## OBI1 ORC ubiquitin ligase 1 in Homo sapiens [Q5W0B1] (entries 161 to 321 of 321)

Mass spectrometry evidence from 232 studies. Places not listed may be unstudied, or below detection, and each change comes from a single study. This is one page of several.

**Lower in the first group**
- gefitinib (48 h) vs untreated, both with control siRNA — human A431 epidermoid carcinoma cells — 1.5× (n=3)
- doxycycline-induced EWSR1-ERG knockdown vs untreated — human CHLA-25 Ewing sarcoma cells with doxycycline-inducible EWSR1-ERG shRNA — 1.5× (n=3)
- covalent PIN1 inhibitor CL41 vs DMSO — cultured human cells — 1.7× (n=2)
- covalent PIN1 inhibitor CL71 vs DMSO — cultured human cells — 1.5× (n=2)
- Torin vs DMSO — cultured human cells (FamC set) — 1.8× (n=4)
- FBL knockdown vs scrambled control, 96 h — cultured human cells — 1.7× (n=3)
- cysteine vs untreated — human cultured cells — 2.2× (n=3)
- embryoid body differentiation vs undifferentiated stem cells — embryoid bodies differentiated from human H9 embryonic stem cells vs human H9 embryonic stem cells — 1.3× (n=3)
- embryoid body differentiation vs undifferentiated stem cells — embryoid bodies differentiated from human HS980 embryonic stem cells vs human HS980 embryonic stem cells — 1.4× (n=3)
- orthochromatic stage vs polychromatophilic stage — FACS-sorted erythroid cells from in vitro differentiation of human CD34+ hematopoietic stem and progenitor cells — 5.4× (n=4)
- doxycycline-induced EWSR1-FLI1 knockdown vs untreated — human EW-22 Ewing sarcoma cells with doxycycline-inducible EWSR1-FLI1 shRNA — 2.2× (n=3)
- YRDC knockdown vs control knockdown, both in high threonine medium — human GSC456 glioblastoma stem cells — 1.8× (n=4)
- chloroquine vs untreated — human Hap1 cells — 1.3× (n=2)
- gefitinib-resistant HCC827/GR vs parental HCC827 — human HCC827 lung adenocarcinoma cells — quantified only in HCC827 parental (n=3)
- auxin-induced UPF1 depletion (12 h) vs DMSO — human HCT116 cells with auxin-inducible degron-tagged UPF1 — 1.6× (n=3)
- auxin-induced UPF1 depletion (15 h) vs DMSO — human HCT116 cells with auxin-inducible degron-tagged UPF1 — 1.8× (n=5)
- auxin-induced UPF1 depletion (18 h) vs DMSO — human HCT116 cells with auxin-inducible degron-tagged UPF1 — 2.1× (n=5)
- auxin-induced UPF1 depletion (24 h) vs DMSO — human HCT116 cells with auxin-inducible degron-tagged UPF1 — 2.4× (n=4)
- MFN2 knockout vs wild type — human HEK293 cells — 1.5× (n=5)
- MLN4924 (2 µM, 24 h) vs DMSO — human HEK293T cells — 2.1× (n=3)
- chronic heat stress 39 °C for 4 days vs 37 °C, Hsp90α knockout — human HEK293T cells — 1.6× (n=3)
- MLN4924 vs DMSO in complete medium — human HEK293T cells — 1.9× (n=4)
- MLN4924 vs DMSO in cysteine-free medium — human HEK293T cells — 3× (n=4)
- Torin2 (24 h) vs DMSO — human HMC3 microglial cells — 2.6× (n=3)
- RSL3 vs vehicle (DMSO) — human HT-1080 fibrosarcoma cells — 1.4× (n=3)
- PSTK knockout vs wild type, both treated with BSO — human HT-1080 cells — 3× (n=5)
- replicative senescent vs proliferative — NP-40-insoluble fraction of human IMR90 lung fibroblasts — 1.5× (n=4)
- replicative senescent vs proliferative, both ATP-supplemented — NP-40-insoluble fraction of human IMR90 lung fibroblasts — 1.5× (n=4)
- replicative senescent vs proliferative — total lysate of human IMR90 lung fibroblasts — 2× (n=4)
- Inflachromene (5 days) vs untreated — proliferative early-passage human IMR90 lung fibroblasts — 2× (n=3)
- DMAG-17 (3 days) vs untreated — proliferative early-passage human IMR90 lung fibroblasts — 2.5× (n=3)
- serum starvation (0.01% FBS, 1 day) vs complete medium — proliferative early-passage human IMR90 lung fibroblasts — 2.3× (n=3)
- hydrogen peroxide (2 h, lysed 24 h later) vs untreated — proliferative early-passage human IMR90 lung fibroblasts — 1.9× (n=3)
- day 7 of neuronal induction vs undifferentiated iPSCs — human iPSC-derived cells carrying doxycycline-inducible NGN2, cultured feeder-free — 3.7× (n=3)
- day 14 of neuronal induction vs undifferentiated iPSCs — human iPSC-derived cells carrying doxycycline-inducible NGN2, cultured feeder-free — 3.3× (n=3)
- day 17 of differentiation vs day 0 — human induced pluripotent stem cells differentiated into keratinocytes in culture — 2.5× (n=5)
- day 5 vs day 0 of doxycycline-induced NGN3 differentiation — human NGN3-inducible iPSC-derived neurons (NGN3m line) differentiated in culture — quantified only in Day 0 (n=3)
- day 4 of differentiation vs day 0 iPSCs — human Ff-I01 iPSCs differentiated into hepatocyte-like cells in 2D culture — 3.2× (n=2)
- day 7 of differentiation vs day 0 iPSCs — human Ff-I01 iPSCs differentiated into hepatocyte-like cells in 2D culture — 3.7× (n=3)
- day 9 of differentiation vs day 0 iPSCs — human Ff-I01 iPSCs differentiated into hepatocyte-like cells in 2D culture — 2.7× (n=3)
- day 11 of differentiation vs day 0 iPSCs — human Ff-I01 iPSCs differentiated into hepatocyte-like cells in 2D culture — 2.2× (n=3); this study has 3 more such comparisons
- pitavastatin (24 h) vs DMSO, in BRAF-inhibitor resistant cells — human K029A melanoma cells — 1.8× (n=3)
- pitavastatin (24 h) vs DMSO, in LacZ-expressing cells — chronically BRAF-inhibitor adapted human K029A melanoma cells — 1.5× (n=3)
- imatinib-resistant ImR vs parental K562, both drug-free — human K562 chronic myeloid leukemia cells and their imatinib-resistant derivative ImR — 1.4× (n=4)
- differentiation day 1 (24 h) vs proliferating myoblasts (day -1) — immortalized human KM155C25 skeletal muscle satellite cells — 1.8× (n=3)
- differentiation day 2 (48 h) vs proliferating myoblasts (day -1) — immortalized human KM155C25 skeletal muscle satellite cells — 1.6× (n=3)
- differentiation day 3 (72 h) vs proliferating myoblasts (day -1) — immortalized human KM155C25 skeletal muscle satellite cells — 1.7× (n=3)
- differentiation day 4 (96 h) vs proliferating myoblasts (day -1) — immortalized human KM155C25 skeletal muscle satellite cells — 1.7× (n=3)
- tamoxifen-resistant (TAMR) cells with 4-hydroxytamoxifen vs parental cells in normal medium — human MCF7 breast cancer cells — 3.9× (n=3)
- long-term estrogen deprivation vs parental regular medium — human MCF7 breast cancer cells — 1.8× (n=3)
- palbociclib (7 days) vs DMSO, in serum-containing medium — human MDA-MB-231 breast cancer cells — 3× (n=2)
- palbociclib (7 days) vs DMSO, serum-free medium for the last 24 h — human MDA-MB-231 breast cancer cells — 2.3× (n=3)
- palbociclib (24 h) vs DMSO — human MM.1S multiple myeloma cells — 1.8× (n=2)
- YKL-06-102 (24 h) vs DMSO — human MM.1S multiple myeloma cells — 1.7× (n=2)
- E14 (1 µM, 18 h) vs DMSO — human MM.1S multiple myeloma cells — 2.4× (n=4)
- 100 nM crenolanib vs DMSO control — human MOLM-14 acute myeloid leukemia cells — 2.3× (n=3)
- crenolanib plus HPI-1 combination vs DMSO control — human MOLM-14 acute myeloid leukemia cells — 1.4× (n=3)
- compound T (48 h) vs DMSO — human NCI-H660 cells — 1.8× (n=3)
- doxycycline-induced CDS2 knockout vs DMSO vehicle — human OMM2.5 uveal melanoma cells expressing Cas9 with a doxycycline-inducible CDS2 sgRNA — 1.5× (n=3)
- RMC-7977 (24 h) vs DMSO — human PANC-1 pancreatic cancer cells — 1.9× (n=3)
- RMC-7977 (168 h) vs DMSO — human PANC-1 pancreatic cancer cells — 3.2× (n=3)
- 5 uM brequinar (7 days) vs DMSO — human PaTu-8902 pancreatic cancer cells — 1.5× (n=3)
- 5 uM brequinar (24 h) vs DMSO — human PaTu-8988T pancreatic cancer cells — 1.7× (n=3)
- compound T (48 h) vs DMSO — human PC3 cells — 2.3× (n=3)
- day 3 vs day 0 of neuronal induction, 2D culture — human ReNcell neural stem cells differentiated into neurons — 3.6× (n=2)
- day 8 vs day 0 of neuronal induction, 2D culture — human ReNcell neural stem cells differentiated into neurons — 2.8× (n=2)
- day 18 vs day 0 of neuronal induction, 2D culture — human ReNcell neural stem cells differentiated into neurons — 2.8× (n=2)
- day 8 vs day 0 of neuronal induction, 3D culture — human ReNcell neural stem cells differentiated into neurons — 2.3× (n=2)
- day 18 vs day 0 of neuronal induction, 3D culture — human ReNcell neural stem cells differentiated into neurons — 3.1× (n=2)
- CTCF degradation by IAA (48 h) vs untreated — human SEM B-cell acute lymphoblastic leukemia cells carrying an auxin-inducible degron on CTCF — 1.4× (n=3)
- differentiation for 10 days vs undifferentiated, wild type — human SH-SY5Y neuroblastoma cells — 2.8× (n=3)
- hypoxia vs normoxia, both at pH 6.4 — human SW1222 colorectal cancer cells — 2.3× (n=3)
- acidic pH 6.4 vs pH 7.4, both in hypoxia — human SW1222 colorectal cancer cells — 1.8× (n=3)
- prostratin vs untreated — human U1 promonocytic cells latently infected with HIV-1 — 1.7× (n=3)
- DON vs untreated — human U1 promonocytic cells latently infected with HIV-1 — 2.2× (n=3)
- DON plus prostratin vs untreated — human U1 promonocytic cells latently infected with HIV-1 — 2.7× (n=3)
- temozolomide for 6 days vs untreated — human U251 glioblastoma cells under continuous temozolomide treatment — 1.5× (n=5)
- prostratin vs untreated — human U937 promonocytic cells — 1.6× (n=3)
- DON vs untreated — human U937 promonocytic cells — 2.4× (n=3)
- DON plus prostratin vs untreated — human U937 promonocytic cells — 2.5× (n=3)
- 100 mM ethanol for 48 h vs untreated — human VL-17A cells (HepG2 derivative overexpressing alcohol dehydrogenase and CYP2E1) — 1.5× (n=5)

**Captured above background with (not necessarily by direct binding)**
- IL-12alpha co-IP vs empty vector, both UV-irradiated — co-immunoprecipitates from transfected human cells — 2.8× (n=3)
- IL-23alpha co-IP vs empty vector, both UV-irradiated — co-immunoprecipitates from transfected human cells — 3.5× (n=3)
- N-terminally tagged FIP200 proximity labeling vs HA-miniTURBO-GFP — miniTURBO proximity-labeling pull-downs from human cells stably expressing HA-miniTURBO constructs — 2.6× (n=3)
- PLK1-3HA pull-down vs control pull-down — anti-HA pull-downs from human cultured cells arrested in mitosis with nocodazole and treated with BI-2536 — 5.7× (n=6)
- TurboID-PARP7 pull-down vs parental cells without TurboID — streptavidin pull-downs of biotinylated proteins from human HAP1 cells — 6× (n=3)
- PB2-FLAG virus pull-down vs untagged virus pull-down, in wild-type cells — anti-FLAG pull-downs from human haploid cells infected with influenza A/PR8 virus — quantified only in WT cells, PB2-FLAG (n=9)
- FLAG-BAD pull-down vs empty vector pull-down — anti-FLAG pull-downs from human HCT116 colon cancer cells — 2.6× (n=6)
- wild-type Sec61b pull-down with ER stress-inducing drug vs control pull-down — Sec61b pull-downs from human HEK293 cells — 2.9× (n=2)
- PSMA4-miniTurbo pull-down vs miniTurbo-only control pull-down, both untreated — streptavidin pull-downs of biotinylated proteins from human HEK293 (Flp-In T-REx) cells expressing PSMA4-miniTurbo vs streptavidin pull-downs of biotinylated proteins from human HEK293 (Flp-In T-REx) cells expressing miniTurbo alone — 2.3× (n=4)
- FAME immunoprecipitation vs negative control immunoprecipitation — immunoprecipitates from human HEK293 cells expressing mouse FAME — quantified only in FAME IP (n=6)
- BioID2-RPA1 pull-down vs parental cells without bait, untreated — streptavidin pull-downs of biotinylated proteins from human HEK293 Flp-In T-REx cells — quantified only in RPA1 untreated (n=3)
- BioID2-RPA3 pull-down vs parental cells without bait, untreated — streptavidin pull-downs of biotinylated proteins from human HEK293 Flp-In T-REx cells — quantified only in RPA3 untreated (n=3)
- wild-type TTP-APEX2 pull-down vs GFP-APEX2 pull-down — streptavidin pull-downs of APEX2-labelled proteins from human HEK293 cells expressing APEX2-fused constructs — 2.2× (n=3)
- TwinStrep-AMPK alpha1 pull-down vs vector control pull-down — Strep affinity pull-downs from human HEK293T cells — 4.5× (n=3)
- BirA*-LSD1 pull-down vs BirA*-NLS — streptavidin pull-downs from human HEK293T cells transiently expressing BirA* fusion proteins — 3.3× (n=3)
- HDAC1-BirA* pull-down vs BirA*-NLS — streptavidin pull-downs from human HEK293T cells transiently expressing BirA* fusion proteins — 2.9× (n=3)
- BirA*-CoREST1 pull-down vs BirA*-NLS — streptavidin pull-downs from human HEK293T cells transiently expressing BirA* fusion proteins — 3× (n=3)
- BirA*-PHF21A pull-down vs BirA*-NLS — streptavidin pull-downs from human HEK293T cells transiently expressing BirA* fusion proteins — 5.8× (n=3)
- GFP-TRIB3 pull-down vs GFP alone — anti-GFP pull-downs from human HEK293T cells transiently expressing GFP-fusion proteins — 72× (n=3)
- GFP-TRIB3 N-terminal deletion pull-down vs GFP alone — anti-GFP pull-downs from human HEK293T cells transiently expressing GFP-fusion proteins — 78× (n=3)
- GFP-TRIB3 C-terminal deletion pull-down vs GFP alone — anti-GFP pull-downs from human HEK293T cells transiently expressing GFP-fusion proteins — 82× (n=3)
- GFP-TRIB2 pull-down vs GFP alone — anti-GFP pull-downs from human HEK293T cells transiently expressing GFP-fusion proteins — 7.2× (n=3)
- BioID-Myc-EYA4 pull-down vs BioID-Myc alone — streptavidin pull-downs of biotinylated proteins from human HEK293T cells expressing BioID-Myc constructs — 2.8× (n=4)
- ZNF746 miniTurbo pull-down (DMSO) vs NLS-miniTurbo control — streptavidin pull-downs of biotinylated proteins from human HEK293T cells expressing miniTurbo fusions — 4× (n=3)
- wild-type TTP-APEX2 pull-down vs GFP-APEX2 control — streptavidin pull-downs of APEX2-labelled proteins from doxycycline-induced human HEK293T cells expressing APEX2 fusion constructs — 2.8× (n=3)
- TTP zinc-finger mutant-APEX2 pull-down vs GFP-APEX2 control — streptavidin pull-downs of APEX2-labelled proteins from doxycycline-induced human HEK293T cells expressing APEX2 fusion constructs — 2.2× (n=3)
- BioID2-LRRK2 pull-down vs BioID2 tag alone — BioID2 streptavidin pull-downs from human HEK293T cells — 5.6× (n=9)
- FLAG-STREP-Elongin-C/MYC-Elongin-B pull-down vs FLAG-STREP empty vector pull-down — anti-FLAG/STREP affinity purifications from human HEK293T cells — quantified only in Elongin-C bait (n=3)
- FLAG-TAZ S89A pull-down vs GFP control pull-down — anti-FLAG pull-downs from human umbilical vein endothelial cells (HUVECs) transduced with adenovirus — 3× (n=3)
- EV RNA-tagged pull-down vs control, 1 h co-incubation — RNA-binding protein pull-downs from human Jurkat T cells co-incubated with EVs from RBE cells — 2.2× (n=3)
- HA-AURORA A pull-down vs empty vector control — anti-HA immunoprecipitates from thymidine-synchronized S-phase human MV4-11 cells — quantified only in AURKA bait (n=2)
- HA-AURORA A pull-down vs empty vector control, both with RNase treatment — anti-HA immunoprecipitates from thymidine-synchronized S-phase human MV4-11 cells — quantified only in AURKA bait +RNase (n=2)

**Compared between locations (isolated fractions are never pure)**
- foreskin fibroblasts vs H9 embryonic stem cells — Homo sapiens — 1.6× lower (n=3)
- foreskin fibroblasts vs HS980 embryonic stem cells — Homo sapiens — 1.6× lower (n=3)
- microsomes vs cell lysate — human HEK293T cells expressing cleavable epitope-tagged REEP5 — 1.4× higher (n=3)
- microsomes vs cell lysate — human HEK293T cells expressing cleavable epitope-tagged SEC61b — 1.5× higher (n=3)
- nucleus vs cytosol — human neural stem cells — 1.7× lower (n=4)
- RKO cells vs iPSCs — Homo sapiens — 1.3× higher (n=3)

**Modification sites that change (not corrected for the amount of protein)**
- S210 phosphorylation (Q5W0B1): CT45 siRNA vs control siRNA, untreated — human 59M ovarian cancer cells — 2× lower (n=4)
- S210 phosphorylation (Q5W0B1): CT45 siRNA vs control siRNA, carboplatin — human 59M ovarian cancer cells — 2.1× lower (n=4)
- S210 phosphorylation (Q5W0B1): orthochromatic stage vs polychromatophilic stage — FACS-sorted erythroid cells from in vitro differentiation of human CD34+ hematopoietic stem and progenitor cells — 6.1× lower (n=4)
- S210 phosphorylation (Q5W0B1): MRTX1257 (24 h) vs DMSO — human NCI-H358 lung cancer cells — 3.2× lower (n=4)
- S210 phosphorylation (Q5W0B1): calcium ionophore-derived EVs (30 min) vs PBS — human HMEC-1 microvascular endothelial cells — 2× lower (n=3)
- S210 phosphorylation (Q5W0B1): MRTX1257 (24 h) vs DMSO — human MIA PaCa-2 pancreatic cancer cells — 2.3× lower (n=4)
- S210 phosphorylation (Q5W0B1): vvDD-IL2 vaccinia virus infection vs mock — human PANC-1 pancreatic carcinoma cells — 1.4× lower (n=4)
- S210 phosphorylation (Q5W0B1): copanlisib (24 h) vs vehicle control (24 h) — human pancreatic ductal adenocarcinoma cells — 3.8× lower (n=3)
- S210 phosphorylation (Q5W0B1): copanlisib plus subasumstat (24 h) vs vehicle control (24 h) — human pancreatic ductal adenocarcinoma cells — 3.4× lower (n=3)
- S210 phosphorylation (Q5W0B1): USP7 inhibitor (2 h) vs untreated — human retinal pigment epithelial cells — 1.6× lower (n=3)
- S210 phosphorylation (Q5W0B1): USP7 inhibitor (4 h) vs untreated — human retinal pigment epithelial cells — 1.5× lower (n=2)
- S210 phosphorylation (Q5W0B1): okadaic acid vs untreated — human retinal pigment epithelial cells — 1.7× lower (n=3)
- S210 phosphorylation (Q5W0B1): 4 days vs 0 min of differentiation — human pluripotent stem cells differentiating into cerebral organoids — 1.6× lower (n=4)
- S210 phosphorylation (Q5W0B1): 8 days vs 0 min of differentiation — human pluripotent stem cells differentiating into cerebral organoids — 1.5× lower (n=4)
- S210 phosphorylation (Q5W0B1): MRTX1257 (24 h) vs DMSO — human SW837 colorectal cancer cells — 1.7× lower (n=4)
- S210 phosphorylation (Q5W0B1): 10 µM ALGERNON (72 h) vs untreated — human U251 glioblastoma cells — 1.7× higher (n=4)
- S416 phosphorylation (Q5W0B1): cisplatin for 24 h vs untreated, V5-CT45 cells — human OVCAR5 ovarian cancer cells — 1.6× lower (n=4)
- S526 phosphorylation (Q5W0B1): HBSS starvation (1 h) vs fed DMEM — human A549 cells — 2.5× lower (n=6)
- S526 phosphorylation (Q5W0B1): rapamycin (1 h) vs untreated in DMEM — human A549 cells — 3.6× lower (n=6)
- S526 phosphorylation (Q5W0B1): 10% serum (10 min) vs untreated — human cardiac myocytes (HCM) in culture — 2.9× higher (n=4)
- S526 phosphorylation (Q5W0B1): 10% serum (10 min) vs untreated — human DLD-1 cells — 4× higher (n=4)
- S526 phosphorylation (Q5W0B1): 10% serum (10 min) vs untreated — human HaCaT cells — 110× higher (n=4)
- S526 phosphorylation (Q5W0B1): 10% serum (10 min) vs untreated — human ML-1 cells — 2.3× higher (n=4)
- S529 phosphorylation (Q5W0B1): HBSS starvation (1 h) vs fed DMEM — human A549 cells — 3.3× lower (n=6)
- S529 phosphorylation (Q5W0B1): cisplatin for 24 h vs untreated, V5-CT45 cells — human OVCAR5 ovarian cancer cells — 2.2× higher (n=4)
- S570 phosphorylation (Q5W0B1): 4 days vs 0 min of differentiation — human pluripotent stem cells differentiating into cerebral organoids — 1.3× higher (n=4)
- S570 phosphorylation (Q5W0B1): 8 days vs 0 min of differentiation — human pluripotent stem cells differentiating into cerebral organoids — 1.8× higher (n=4)
- S592 phosphorylation (Q5W0B1): SARS-CoV-2 infection (24 h) vs mock — human A549-ACE2 cells — 1.8× lower (n=3)
- S716 phosphorylation (Q5W0B1): 10% serum (10 min) vs untreated — human cardiac myocytes (HCM) in culture — 140× higher (n=4)
- S719 phosphorylation (Q5W0B1): hypoxia and glucose deprivation vs normoxia and glucose-replete — human 5637 bladder cancer cells — 1.9× lower (n=3)
- S719 phosphorylation (Q5W0B1): orthochromatic stage vs polychromatophilic stage — FACS-sorted erythroid cells from in vitro differentiation of human CD34+ hematopoietic stem and progenitor cells — 4.5× lower (n=4)
- S719 phosphorylation (Q5W0B1): MRTX1257 (24 h) vs DMSO — human NCI-H358 lung cancer cells — 1.6× lower (n=4)
- S719 phosphorylation (Q5W0B1): Salmonella infection (30 min) vs uninfected — human HCT116 cells — 1.8× lower (n=3)
- S719 phosphorylation (Q5W0B1): Salmonella infection (2 h) vs uninfected — human HCT116 cells — 1.9× lower (n=3)
- S719 phosphorylation (Q5W0B1): vvDD-IL2 vaccinia virus infection vs mock — human PANC-1 pancreatic carcinoma cells — 1.3× lower (n=4)
- S719 phosphorylation (Q5W0B1): copanlisib plus subasumstat (24 h) vs vehicle control (24 h) — human pancreatic ductal adenocarcinoma cells — 1.6× lower (n=3)
- S719 phosphorylation (Q5W0B1): okadaic acid vs untreated — human retinal pigment epithelial cells — 1.4× lower (n=3)
- S719 phosphorylation (Q5W0B1): DYRK1B-SFB overexpression (doxycycline, 36 h) vs DYRK1B control line — human RPE1 epithelial cells — 2.5× lower (n=2)
- S719 phosphorylation (Q5W0B1): 4 days vs 0 min of differentiation — human pluripotent stem cells differentiating into cerebral organoids — 1.5× lower (n=4)
- S719 phosphorylation (Q5W0B1): MRTX1257 (24 h) vs DMSO — human SW837 colorectal cancer cells — 1.3× lower (n=4)
- T524 phosphorylation (Q5W0B1): DYRK1A(WT)-SFB overexpression vs parental — human RPE-1 retinal pigment epithelial cells — 3.6× lower (n=4)
- T524 phosphorylation (Q5W0B1): kinase-dead DYRK1A(K188R)-SFB vs wild-type DYRK1A-SFB overexpression — human RPE-1 retinal pigment epithelial cells — 5.1× higher (n=4)